# Streptococcus pyogenes strain PS006: proteome after 2 h in pooled human serum versus RPMI 1640

The Streptococcus pyogenes clinical isolate PS006 was grown overnight in brain heart infusion broth. Cells were then incubated for 2 h either in pooled human serum, to model the bloodstream, or in RPMI 1640 medium as the reference. Whole-cell proteins were quantified by label-free SWATH mass spectrometry.

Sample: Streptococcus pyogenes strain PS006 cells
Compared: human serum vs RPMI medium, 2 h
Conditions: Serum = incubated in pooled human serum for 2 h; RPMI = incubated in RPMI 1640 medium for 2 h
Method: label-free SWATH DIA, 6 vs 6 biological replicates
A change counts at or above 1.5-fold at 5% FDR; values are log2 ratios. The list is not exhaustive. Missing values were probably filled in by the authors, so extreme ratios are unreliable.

Of 1083 proteins tested, 73 were higher and 26 lower in “Serum” than in “RPMI”.

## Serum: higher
ABC transporter permease (WP_002991836.1): +3.4, 6/6 agree; formate C-acetyltransferase (WP_002988233.1): +3.3, 6/6 agree; YSIRK-type signal peptide-containing protein (WP_129790241.1): +2.6, 6/6 agree; D-alanyl-D-alanine carboxypeptidase (WP_030126563.1): +2.2, 5/6 agree; FtsX-like permease family protein (WP_011284829.1): +2.1, 5/6 agree; L-lactate oxidase (WP_011284538.1): +2.1, 6/6 agree; tagatose-bisphosphate aldolase (WP_002983521.1): +2.0, 6/6 agree; orotate phosphoribosyltransferase (WP_021340968.1): +2.0, 6/6 agree.
histidine ammonia-lyase (WP_011285252.1): +1.8, 6/6 agree; aspartate carbamoyltransferase (WP_004218947.1): +1.7, 6/6 agree; amino acid ABC transporter permease (WP_002994021.1): +1.7, 6/6 agree; DUF1033 family protein (WP_002986560.1): +1.6, 6/6 agree; pyridoxal phosphate-dependent aminotransferase (WP_002985439.1): +1.6, 6/6 agree; metallophosphoesterase (WP_002985902.1): +1.4, 6/6 agree; glycosyltransferase (WP_002990284.1): +1.4, 6/6 agree; 1-phosphofructokinase (WP_011284689.1): +1.4, 6/6 agree.
pyruvate formate lyase-activating protein (WP_010921923.1): +1.3, 6/6 agree; heat-inducible transcriptional repressor HrcA (WP_002983310.1): +1.3, 6/6 agree; Protein ADP-ribosyltransferase (SpyM50869): +1.2, 6/6 agree; 3-deoxy-7-phosphoheptulonate synthase (WP_002983746.1): +1.2, 6/6 agree; cysteine synthase A (WP_011285046.1): +1.2, 6/6 agree; QVPTGV class sortase B protein-sorting domain-containing protein (WP_021340674.1): +1.1, 6/6 agree; pyrroline-5-carboxylate reductase (WP_011284426.1): +1.1, 6/6 agree; pyridoxal phosphate-dependent aminotransferase (WP_010922605.1): +1.1, 6/6 agree.
amidase (WP_011284711.1): +1.1, 6/6 agree; phosphoribosylformylglycinamidine synthase (WP_002987703.1): +1.1, 6/6 agree; ABC transporter ATP-binding protein (WP_011285163.1): +1.1, 6/6 agree; ABC transporter permease (WP_011285212.1): +1.0, 6/6 agree; cysteine desulfurase (WP_011184383.1): +1.0, 6/6 agree; 1-acyl-sn-glycerol-3-phosphate acyltransferase (WP_011284940.1): +1.0, 6/6 agree; peptidase C5 (WP_011285218.1): +0.9, 6/6 agree; acetyl-CoA carboxylase biotin carboxylase subunit (WP_011285089.1): +0.9, 6/6 agree.
ABC transporter ATP-binding protein (WP_011284692.1): +0.9, 6/6 agree; heavy-metal-associated domain-containing protein (WP_003057059.1): +0.9, 6/6 agree; phosphoadenosine phosphosulfate reductase (WP_002987923.1): +0.9, 6/6 agree; Probable tRNA sulfurtransferase (thiI): +0.9, 6/6 agree; bifunctional pyr operon transcriptional regulator/uracil phosphoribosyltransferase PyrR (WP_002985093.1): +0.9, 6/6 agree; DNA mismatch repair endonuclease MutL (WP_021340699.1): +0.8, 6/6 agree; CoA-binding protein (WP_002987917.1): +0.8, 6/6 agree; Ribonuclease HIII (rnhC): +0.8, 6/6 agree.
Tagatose-6-phosphate kinase (lacC): +0.8, 6/6 agree; FAD-binding oxidoreductase (WP_011284727.1): +0.8, 6/6 agree; XRE family transcriptional regulator (WP_002993300.1): +0.8, 6/6 agree; Bifunctional protein GlmU (glmU): +0.8, 6/6 agree; bifunctional folylpolyglutamate synthase/dihydrofolate synthase (WP_002990257.1): +0.8, 5/6 agree; bifunctional phosphoribosylaminoimidazolecarboxamide formyltransferase/IMP cyclohydrolase (WP_002987711.1): +0.8, 6/6 agree; Ribonuclease 3 (rnc): +0.8, 5/6 agree; carbamoyl-phosphate synthase small subunit (WP_002985087.1): +0.8, 6/6 agree.
NUDIX domain-containing protein (WP_011284955.1): +0.8, 6/6 agree; hyaluronidase (WP_011285035.1): +0.8, 6/6 agree; lipoate--protein ligase family protein (WP_002984547.1): +0.8, 6/6 agree; DeoR/GlpR transcriptional regulator (WP_002983505.1): +0.7, 5/6 agree; MFS transporter (WP_011284908.1): +0.7, 5/6 agree; TlyA family RNA methyltransferase (WP_011284949.1): +0.7, 6/6 agree; Xaa-Pro dipeptidyl-peptidase (WP_021340902.1): +0.7, 6/6 agree; RNA helicase (WP_011284519.1): +0.7, 6/6 agree.
Shikimate dehydrogenase (NADP(+)) (aroE): +0.7, 6/6 agree; amidophosphoribosyltransferase (WP_021340854.1): +0.7, 6/6 agree; 3'-5' exonuclease (WP_011285141.1): +0.7, 6/6 agree; replication-associated recombination protein A (WP_002982538.1): +0.7, 6/6 agree; class I SAM-dependent methyltransferase (WP_011285025.1): +0.7, 6/6 agree; hypothetical protein (WP_011054589.1): +0.7, 6/6 agree; NAD(P)H-dependent oxidoreductase (WP_002985684.1): +0.6, 6/6 agree; lipase/acylhydrolase (WP_002984715.1): +0.6, 6/6 agree.
DEAD/DEAH box helicase (WP_002989254.1): +0.6, 6/6 agree; DNA ligase (ligA): +0.6, 6/6 agree; PTS sugar transporter subunit IIA (WP_011018097.1): +0.6, 6/6 agree; HAD family hydrolase (WP_011284617.1): +0.6, 6/6 agree; SEC10/PgrA surface exclusion domain-containing protein (WP_021340816.1): +0.6, 6/6 agree; carbamoyl-phosphate synthase large subunit (WP_011284681.1): +0.6, 6/6 agree; N-acetylmannosamine-6-phosphate 2-epimerase (WP_002991176.1): +0.6, 6/6 agree; RluA family pseudouridine synthase (WP_011054355.1): +0.6, 6/6 agree.
TIGR01440 family protein (WP_076638077.1): +0.6, 6/6 agree.

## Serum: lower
DNA polymerase III subunit delta' (WP_002985844.1): -1.9, 6/6 agree; DNA gyrase subunit B (WP_002990461.1): -1.8, 5/6 agree; transporter substrate-binding domain-containing protein (WP_002990394.1): -1.4, 6/6 agree; bifunctional acetaldehyde-CoA/alcohol dehydrogenase (WP_011284412.1): -1.3, 6/6 agree; DUF979 domain-containing protein (WP_129790243.1): -1.3, 6/6 agree; alpha/beta hydrolase (WP_009880812.1): -1.2, 6/6 agree; NAD glycohydrolase inhibitor (WP_011284456.1): -1.1, 6/6 agree; hypothetical protein (WP_011284879.1): -1.1, 6/6 agree; efflux RND transporter periplasmic adaptor subunit (WP_011285226.1): -1.0, 6/6 agree; tRNA pseudouridine(38-40) synthase TruA (WP_002988132.1): -1.0, 6/6 agree; DegV family protein (WP_002988852.1): -1.0, 6/6 agree; YSIRK-type signal peptide-containing protein (WP_047298191.1): -1.0, 6/6 agree; DUF4430 domain-containing protein (WP_002990551.1): -0.9, 6/6 agree; alkylphosphonate utilization protein (WP_002989626.1): -0.9, 6/6 agree; LPXTG cell wall anchor domain-containing protein (WP_023079788.1): -0.9, 6/6 agree; Cna B-type domain-containing protein (WP_011284442.1): -0.9, 6/6 agree; FtsX-like permease family protein (WP_002993552.1): -0.8, 6/6 agree; amino acid ABC transporter ATP-binding protein (WP_002992415.1): -0.8, 6/6 agree; hypothetical protein (WP_002982442.1): -0.8, 6/6 agree; preprotein translocase subunit SecY (WP_002986618.1): -0.7, 6/6 agree; glycosyl hydrolase 25 family protein (WP_002985536.1): -0.7, 6/6 agree; DUF3862 domain-containing protein (WP_002989605.1): -0.7, 6/6 agree; PTS ascorbate transporter subunit IIC (WP_011285187.1): -0.7, 6/6 agree; hypothetical protein (WP_023612039.1): -0.6, 6/6 agree; amino acid permease (WP_002988920.1): -0.6, 6/6 agree; 50S ribosomal protein L23 (WP_002986656.1): -0.6, 6/6 agree.

Pyruvate formate-lyase and its activating enzyme, L-lactate oxidase and the pyrimidine synthesis enzymes orotate phosphoribosyltransferase and aspartate carbamoyltransferase are all higher in serum. An amino acid ABC transporter permease and several metabolic enzymes also rise. The alcohol dehydrogenase AdhE and a number of surface proteins with LPXTG or YSIRK motifs are lower in serum.